**SMAP Small acidic protein, Homo sapiens [O00193] (entries 1 to 248 of 746)**

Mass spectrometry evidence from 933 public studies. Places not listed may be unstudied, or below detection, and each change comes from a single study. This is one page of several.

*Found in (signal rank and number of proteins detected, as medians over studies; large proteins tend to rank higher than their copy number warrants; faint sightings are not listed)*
- Merkel cell carcinoma xenograft tumor (Homo sapiens with Mus musculus) | no. 170 of 11000 (1 study)
- neurons | no. 120 of 5800 (1 study)
- telencephalic organoids | no. 140 of 5900 (1 study)
- double-positive cells | no. 140 of 5800 (1 study)
- mammary xenograft tumor (Homo sapiens with Mus musculus) | no. 220 of 8100 (1 study)
- SEM cells | no. 260 of 8100 (1 study)
- BLM cells | no. 580 of 7700 (1 study)
- MCF7-TR cells | no. 250 of 1300 (1 study)
- colon cancer cells | no. 560 of 6100 (1 study)
- HEL cells | no. 560 of 5500 (1 study)
- NBL-S cells | no. 480 of 3900 (1 study)
- neural retina | no. 230 of 810 (1 study)
- HPAC cells | no. 660 of 6100 (1 study)
- SK-MEL-239 cells | no. 580 of 4700 (1 study)
- EBC-1 cells | no. 600 of 5000 (2 studies, 460 to 740)
- T-ALL cells | no. 610 of 4800 (2 studies, 580 to 640)
- Panc 10.05 cells | no. 660 of 5500 (1 study)
- SK-MEL-147 cells | no. 800 of 8000 (1 study)
- NLF cells | no. 550 of 3600 (1 study)
- mobilized peripheral blood CD34+ cells | no. 850 of 8300 (1 study)
- blastocyst | no. 730 of 5800 (1 study)
- leukemic stem/progenitor cells | no. 870 of 7800 (1 study)
- OVCAR-3 cells | no. 790 of 6000 (2 studies, 540 to 1000)
- A431 cells | no. 960 of 7900 (3 studies, 710 to 5600)
- H1792 cells | no. 580 of 2900 (1 study)
- pancreatic neuroendocrine neoplasm | no. 920 of 7000 (1 study)
- QBI-293 cells | no. 920 of 7000 (1 study)
- Huh7 xenograft tumor (Homo sapiens with Mus musculus) | no. 740 of 4400 (1 study)
- Ishikawa cells | no. 820 of 5400 (2 studies, 690 to 960)
- spleen | no. 640 of 3200 (1 study)
- kidney endothelial cells | no. 1100 of 8500 (1 study)
- 293T cells (Homo sapiens with Severe acute respiratory syndrome coronavirus 2) | no. 1000 of 7600 (1 study)
- A549-ACE2 cells (Homo sapiens with Severe acute respiratory syndrome-related coronavirus) | no. 910 of 5700 (1 study)
- differentiated neural progenitor cells | no. 940 of 5900 (1 study)
- prostate cancer cells | no. 1000 of 7100 (3 studies, 710 to 3100)
- SK-OV-3 cells | no. 600 of 2300 (4 studies, 240 to 1700)
- IMR-90 cells | no. 1200 of 8500 (1 study)
- endothelial colony forming cells | no. 1100 of 8300 (1 study)
- articular chondrocytes | no. 1100 of 7200 (1 study)
- Ewing sarcoma cells | no. 1100 of 7300 (1 study)
- aortic endothelial cells | no. 1000 of 6100 (2 studies, 890 to 1100)
- PANC-1 and stellate cell co-culture | no. 610 of 2200 (1 study)
- H460 cells | no. 720 of 3000 (1 study)
- trophectoderm stem cells | no. 720 of 3000 (1 study)
- BT40 cells | no. 900 of 4600 (1 study)
- intestine | no. 610 of 2200 (1 study)
- lung endothelial cells | no. 1200 of 8500 (1 study)
- cardiac endothelial cells | no. 1200 of 8400 (1 study)
- germinal vesicle oocytes | no. 1000 of 6000 (1 study)
- LPS141 cells | no. 1100 of 6600 (1 study)
- myotubes | no. 790 of 3500 (2 studies, 560 to 1000)
- NCI-H1975 cells | no. 990 of 5500 (2 studies, 800 to 1200)
- lymphoma cell lines | no. 1300 of 9100 (1 study)
- SK-BR-3 cells | no. 1000 of 5600 (3 studies, 820 to 2800)
- SK-MEL-28 cells | no. 1100 of 7000 (2 studies, 1100 to 1200)
- SK-MEL-2 cells | no. 1100 of 6600 (1 study)
- NCI-H292 cells | no. 1000 of 6000 (1 study)
- BEAS-2B cells | no. 680 of 2500 (1 study)
- mesenchymal stem cells | no. 1200 of 6900 (2 studies, 1100 to 1200)
- SK-N-BE(2)-C cells | no. 960 of 4700 (1 study)
- chorionic villus | no. 370 of 680 (1 study)
- naive pluripotent stem cells | no. 930 of 4300 (1 study)
- kidney organoids | no. 880 of 3800 (2 studies, 570 to 1200)
- brain endothelial cells | no. 1300 of 8500 (1 study)
- OKF6/TERT1 cells | no. 930 of 4100 (1 study)
- EA.hy926 cells | no. 1300 of 7900 (2 studies, 1200 to 1300)
- SW620 cells | no. 1000 of 5000 (4 studies, 600 to 1700)
- Jurkat cells | no. 1100 of 5600 (17 studies, middle half 980 to 1700)
- nasal epithelium ALI culture | no. 960 of 4300 (1 study)
- B-ALL cells | no. 630 of 1800 (1 study)
- HCCLM3 cells | no. 1100 of 5800 (1 study)
- naive T cells | no. 1100 of 5400 (1 study)
- A549 cells (Homo sapiens with Influenza A virus) | no. 1300 of 7100 (4 studies, 740 to 2000)
- SU-DIPGXIII cells | no. 770 of 2600 (1 study)
- neuroblastoma cells | no. 730 of 2300 (2 studies, 480 to 980)
- NT2 cells | no. 1200 of 6100 (2 studies, 310 to 2100)
- liver endothelial cells | no. 1400 of 8400 (1 study)
- microglia | no. 1300 of 7200 (1 study)
- memory T cells | no. 1100 of 5500 (1 study)
- MD55A3 cells | no. 1300 of 7700 (1 study)
- KM12 cells | no. 1000 of 4300 (1 study)
- SW480 and SW620 cells | no. 940 of 3700 (1 study)
- OMM2.5 cells | no. 910 of 3400 (1 study)
- CCRF-CEM cells | no. 950 of 3600 (1 study)
- retinal pigment epithelium | no. 1300 of 7100 (1 study)
- Huh7 cells | no. 1300 of 7200 (9 studies, middle half 1000 to 1800)
- nasal epithelium ALI culture (Homo sapiens with Severe acute respiratory syndrome coronavirus 2) | no. 1000 of 4300 (1 study)
- Ramos cells | no. 1200 of 5500 (4 studies, 720 to 2200)
- AMO-1 cells | no. 990 of 3900 (2 studies, 760 to 1200)
- metastatic pancreatic ductal adenocarcinoma tumor | no. 1300 of 7000 (1 study)
- dermal lymphatic endothelial cells | no. 1100 of 4600 (1 study)
- tumor | no. 1300 of 6200 (1 study)
- blood outgrowth endothelial cells | no. 1500 of 8300 (1 study)
- BeWo b30 cells | no. 1000 of 4000 (1 study)
- mural thrombus | no. 670 of 1700 (1 study)
- frontal lobe | no. 880 of 3000 (1 study)
- P12-ICHIKAWA cells | no. 930 of 3300 (1 study)
- MelJuSo cells | no. 1300 of 6700 (1 study)
- dorsolateral prefrontal cortex | no. 880 of 2800 (1 study)
- BE(2)-C cells | no. 970 of 3500 (1 study)
- ABC-1 cells | no. 950 of 3300 (1 study)
- CD8+ T cell clones | no. 880 of 2800 (1 study)
- U1 cells (Homo sapiens with Human immunodeficiency virus 1) | no. 1400 of 6400 (1 study)
- LUHMES cells | no. 1200 of 4700 (2 studies, 330 to 2000)
- HCT-15 cells | no. 1300 of 5900 (2 studies, 860 to 1700)
- HFFF-TERT fibroblasts (Homo sapiens with human cytomegalovirus) | no. 1500 of 7300 (1 study)
- A549-ACE2 cells | no. 1300 of 5400 (2 studies, 960 to 1600)
- WM239A cells | no. 1500 of 7200 (1 study)
- Caki-1 cells | no. 1000 of 3400 (1 study)
- 293T cells | no. 1300 of 5400 (2 studies, 1000 to 1500)
- HPB-ALL cells | no. 1000 of 3200 (1 study)
- MCF7 and T47D cells | no. 1500 of 7400 (1 study)
- SH-SY5Y cells | no. 1500 of 7100 (12 studies, middle half 810 to 1800)
- Huh7 cells (Homo sapiens with Severe acute respiratory syndrome coronavirus 2) | no. 1400 of 5900 (2 studies, 1100 to 1600)
- A549-ACE2 cells (Homo sapiens with Severe acute respiratory syndrome coronavirus 2) | no. 1300 of 5400 (2 studies, 950 to 1700)
- PEER cells | no. 1000 of 3400 (1 study)
- HCC1937 cells | no. 1100 of 4100 (1 study)
- ERα-CALUX cells | no. 1200 of 4700 (1 study)
- pancreatic cancer cell lines | no. 1100 of 3500 (1 study)
- MO3.13 cells | no. 800 of 2000 (1 study)
- OCI-AML3 cells | no. 1300 of 5100 (2 studies, 590 to 2000)
- HSB-2 cells | no. 1000 of 3300 (1 study)
- Panc-1 cells | no. 1400 of 5900 (7 studies, 730 to 2800)
- LOUCY cells | no. 1100 of 3600 (1 study)
- SUP-T1 cells | no. 950 of 2700 (2 studies, 700 to 1200)
- CD34+ hematopoietic stem/progenitor cells | no. 1500 of 7000 (1 study)
- SUIT-2.028 cells | no. 770 of 1700 (1 study)
- LM3 cells | no. 1300 of 5300 (1 study)
- CD4+CCR6+ T cells | no. 1300 of 5000 (1 study)
- melanoma | no. 1600 of 7300 (3 studies, 1400 to 4900)
- mature monocyte-derived dendritic cells (Homo sapiens with human herpesvirus 1) | no. 1200 of 3800 (1 study)
- glioblastoma stem cells | no. 1100 of 3400 (1 study)
- SK-N-SH cells (Homo sapiens with Severe acute respiratory syndrome coronavirus 2) | no. 1300 of 4600 (1 study)
- KARPAS-45 cells | no. 1100 of 3400 (1 study)
- pancreatic stellate cells | no. 610 of 1000 (1 study)
- dermal fibroblasts | no. 1400 of 5800 (5 studies, 680 to 3000)
- regulatory T cells | no. 1100 of 3100 (1 study)
- A549 cells (Homo sapiens with Simian adenovirus Y25 with Severe acute respiratory syndrome coronavirus 2) | no. 1500 of 6400 (1 study)
- monocytes | no. 1100 of 3400 (2 studies, 720 to 1500)
- iPSC-derived midbrain dopaminergic neurons | no. 1600 of 6800 (2 studies)
- CD4+ T cells | no. 1000 of 2700 (3 studies, 970 to 4000)
- bronchoalveolar lavage fluid | no. 860 of 2000 (1 study)
- KMS-34 cells | no. 1300 of 4700 (1 study)
- HEK293T cells | no. 1400 of 5300 (40 studies, middle half 920 to 2700)
- ALL-SIL cells | no. 1100 of 3300 (1 study)
- AML cells | no. 1500 of 5700 (3 studies, 1100 to 2800)
- U937 cells | no. 1500 of 5800 (5 studies, 670 to 2200)
- gastric cancer cell lines | no. 1700 of 7500 (1 study)
- tonsil | no. 1400 of 5000 (1 study)
- MDA-MB-231 cells | no. 1300 of 4700 (31 studies, middle half 890 to 2200)
- conventional CD4+ T cells | no. 1100 of 3000 (1 study)
- HEK293 cells | no. 1500 of 6000 (40 studies, middle half 1000 to 2400)
- A2780 cells | no. 1700 of 7300 (3 studies, 530 to 1900)
- mature monocyte-derived dendritic cells | no. 1200 of 3800 (1 study)
- monocyte-derived mature dendritic cells (Homo sapiens with Human alphaherpesvirus 2) | no. 1200 of 3900 (1 study)
- umbilical cord blood | no. 920 of 2200 (1 study)
- ECRF24 cells | no. 1100 of 3300 (1 study)
- NCI-H838 cells | no. 1100 of 3100 (1 study)
- HEK293T cells (Homo sapiens with Severe acute respiratory syndrome coronavirus 2) | no. 1400 of 5200 (1 study)
- Ewing sarcoma xenograft tumors (Homo sapiens with Mus musculus) | no. 1500 of 5600 (1 study)
- monocyte-derived mature dendritic cells | no. 1200 of 3900 (1 study)
- 451Lu cells | no. 1300 of 4000 (1 study)
- lentoid bodies | no. 1900 of 8700 (1 study)
- mature monocyte-derived dendritic cells (Homo sapiens with human herpesvirus 2) | no. 1200 of 3800 (1 study)
- HGEK-16 gingival keratinocytes | no. 1100 of 3100 (1 study)
- SKOV3-IP1 cells | no. 1600 of 6300 (1 study)
- meibomian gland carcinoma cells | no. 1200 of 3800 (1 study)
- T cells | no. 1300 of 4000 (5 studies, 510 to 2000)
- ovarian carcinoma | no. 1400 of 4400 (1 study)
- Patu-T cells | no. 1100 of 2800 (1 study)
- monocyte-derived mature dendritic cells (Homo sapiens with Human alphaherpesvirus 1) | no. 1300 of 3900 (1 study)
- 22Rv1 cells | no. 1500 of 5100 (8 studies, middle half 1100 to 2000)
- iPSC-derived retinal pigment epithelium | no. 1800 of 7600 (1 study)
- H9 embryonic stem cells | no. 1400 of 4600 (1 study)
- luminal progenitor cells | no. 1600 of 5800 (1 study)
- HT-29 cells | no. 1800 of 7500 (5 studies, 1200 to 3100)
- Caco-2 cells | no. 1500 of 5200 (5 studies, 780 to 3000)
- WPMY-1 cells | no. 1200 of 3100 (1 study)
- hTERT RPE-1 cells | no. 1800 of 7100 (3 studies, 540 to 2500)
- colorectal cancer organoids | no. 1700 of 6200 (3 studies, 1100 to 2900)
- glioma stem cells | no. 1800 of 7000 (3 studies, 1600 to 2200)
- THP-1 cells | no. 1600 of 5900 (12 studies, middle half 940 to 1900)
- HK-2 cells (Homo sapiens with Severe acute respiratory syndrome coronavirus 2) | no. 1400 of 4300 (1 study)
- Huh-7 Lunet cells | no. 1100 of 2700 (1 study)
- A1847 cells | no. 1400 of 4400 (1 study)
- ovarian tumor | no. 1800 of 7300 (3 studies, 920 to 3200)
- RCC4 cells | no. 1700 of 6300 (1 study)
- SW480 cells | no. 1700 of 6500 (7 studies, 990 to 3300)
- thymus | no. 1200 of 3100 (1 study)
- 2-cell embryo | no. 1700 of 6100 (1 study)
- WM-266-4 cells | no. 1100 of 2500 (1 study)
- MOLT-16 cells | no. 1200 of 3400 (1 study)
- OVCAR-8 cells | no. 1700 of 6000 (3 studies, 700 to 2800)
- HUVEC | no. 1700 of 6000 (7 studies, 640 to 3300)
- iPSC-derived neurons | no. 1700 of 6600 (5 studies, 650 to 2400)
- SeAx cells | no. 1300 of 3500 (1 study)
- cytotrophoblast progenitor cells | no. 1200 of 2900 (1 study)
- KGN cells | no. 1400 of 4100 (3 studies, 1000 to 1500)
- HL-60 cells | no. 1600 of 5500 (4 studies, 860 to 2700)
- T-REx-293 cells | no. 1800 of 7100 (2 studies, 1700 to 2000)
- SW1990 cells | no. 1800 of 7000 (1 study)
- Hep3B2.1-7 cells | no. 1800 of 6600 (1 study)
- OCI-AML5 cells | no. 1700 of 5900 (1 study)
- monocyte-derived macrophages | no. 1700 of 5700 (5 studies, 620 to 3200)
- keratinocytes | no. 1400 of 4000 (5 studies, 1100 to 2100)
- HLE-B3 cells | no. 1500 of 4600 (1 study)
- OCI-AML2 cells | no. 1600 of 5200 (2 studies)
- neural progenitor cells | no. 1800 of 6500 (4 studies, 200 to 3000)
- neural stem cells | no. 2000 of 8400 (2 studies, 340 to 3700)
- H1944 cells | no. 1100 of 2700 (1 study)
- mammary epithelial and breast cancer cell lines | no. 1500 of 4300 (1 study)
- LGG275 astrocytoma cells | no. 1600 of 5300 (1 study)
- CD3+ T cells | no. 1200 of 3100 (1 study)
- pancreatic tumor | no. 2000 of 8200 (2 studies, 1100 to 3000)
- SW48 cells | no. 1300 of 3400 (1 study)
- LS180 cells | no. 2400 of 11000 (1 study)
- NT2-D1 cells | no. 1600 of 4800 (1 study)
- SUM159PT cells | no. 1700 of 5500 (5 studies, 590 to 2800)
- pericytes (Homo sapiens with Severe acute respiratory syndrome coronavirus 2) | no. 1800 of 6500 (1 study)
- Mono-Mac-6 cells | no. 1800 of 6000 (1 study)
- T47D cells | no. 1600 of 4800 (7 studies, 940 to 3600)
- HGEK-16 gingival keratinocytes (Homo sapiens with Aggregatibacter aphrophilus with Aggregatibacter actinomycetemcomitans) | no. 1300 of 3300 (1 study)
- HepG2 cells | no. 1800 of 6000 (18 studies, middle half 1200 to 2900)
- fibroblasts (Homo sapiens with Human betaherpesvirus 5) | no. 1900 of 6900 (1 study)
- HGEK-16 gingival keratinocytes (Homo sapiens with Aggregatibacter aphrophilus) | no. 1300 of 3300 (1 study)
- BT-20 cells | no. 1800 of 6000 (2 studies, 1300 to 2300)
- NUGC cells | no. 1100 of 2200 (1 study)
- A549 cells | no. 1800 of 6200 (24 studies, middle half 1200 to 2400)
- A-498 cells | no. 1700 of 5300 (2 studies, 1200 to 2200)
- AsPC-1 cells | no. 1400 of 4000 (3 studies, 1200 to 2200)
- LNCaP AI cells | no. 1900 of 6700 (1 study)
- MOLT-4 cells | no. 1700 of 5600 (2 studies, 1500 to 1900)
- HGEK-16 gingival keratinocytes (Homo sapiens with Aggregatibacter actinomycetemcomitans) | no. 1300 of 3300 (1 study)
- NB4 cells | no. 1600 of 4900 (2 studies, 1300 to 1900)
- neutrophils | no. 1200 of 2900 (2 studies, 720 to 1800)
- K562 cells | no. 1800 of 5900 (16 studies, middle half 950 to 2200)
- A375 cells | no. 1800 of 6200 (9 studies, middle half 1800 to 2200)
- liver spheroids | no. 1800 of 5900 (1 study)
- pericytes (Homo sapiens with Human immunodeficiency virus 1 with Severe acute respiratory syndrome coronavirus 2) | no. 1900 of 6500 (1 study)
- stem cell-derived cerebral organoids | no. 1700 of 5600 (1 study)
- LNCaP cells | no. 1400 of 3400 (5 studies, 990 to 3800)
- colon organoids | no. 1600 of 4800 (2 studies, 1000 to 2300)
- lung | no. 1600 of 4700 (5 studies, 780 to 2000)
- Huh7 cells (Homo sapiens with SARS coronavirus) | no. 1900 of 6500 (1 study)
- cerebellar cortex | no. 920 of 1500 (1 study)
- MDA-MB-415 cells | no. 1500 of 4000 (1 study)
- ACHN cells | no. 1400 of 3400 (1 study)
- H1688 cells | no. 1100 of 2200 (1 study)